# Macaca mulatta HTRA1 – Serine protease HTRA1 [H9FX91]

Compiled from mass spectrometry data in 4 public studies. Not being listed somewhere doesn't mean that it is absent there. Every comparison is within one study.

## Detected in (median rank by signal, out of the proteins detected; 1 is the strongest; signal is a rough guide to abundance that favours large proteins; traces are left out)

  pituitary gland [#130 of 7200 (1 study)]
  femoral artery [#410 of 3500 (1 study)]
  aortic arch [#550 of 4800 (1 study)]
  cerebrospinal fluid [#260 of 750 (1 study)]
  carotid artery [#880 of 4500 (1 study)]
  adrenal gland [#1200 of 7100 (1 study)]
  seminal plasma [#1100 of 1600 (1 study)]
  lung [#2500 of 6200 (1 study)]
  hypothalamus [#2600 of 6100 (1 study)]
  femoral vein [#2200 of 3300 (1 study)]
  thyroid gland [#2700 of 5000 (1 study)]
  hippocampus [#3200 of 5800 (1 study)]
  stomach [#3800 of 6600 (1 study)]
  superior temporal gyrus [#3800 of 6000 (1 study)]

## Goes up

  albumin-depleted amniotic fluid from pregnant rhesus macaques | gestation day 135 vs day 85 | 1.5× (n=7)
  aortic arch of female rhesus macaques | elderly (23-27 years) vs juvenile (3 years) | 27× (n=4)
  aortic arch of female rhesus macaques | elderly (23-27 years) vs young adult (7-8 years) | 9.3× (n=4)
  carotid artery of female rhesus macaques | elderly (23-27 years) vs juvenile (3 years) | 11× (n=4)
  lung of female rhesus macaques | elderly (23-27 years) vs juvenile (3 years) | 4.6× (n=4)
  ovary of female rhesus macaques | elderly (23-27 years) vs juvenile (3 years) | 4.1× (n=4)